**Candida albicans orf19.9338 – Phosducin domain-containing protein**

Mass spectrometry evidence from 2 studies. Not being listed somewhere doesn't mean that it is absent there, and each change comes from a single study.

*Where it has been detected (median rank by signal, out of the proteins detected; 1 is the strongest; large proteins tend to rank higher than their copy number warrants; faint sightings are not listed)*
- cultured cells | rank 2200 of 3300 (1 study)
- bone marrow-derived macrophages (Mus musculus with Candida albicans) | rank 6000 of 9300 (1 study)

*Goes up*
- Candida albicans SC5314 cells | Spider medium vs YNB minimal medium | 2.4× (n=4)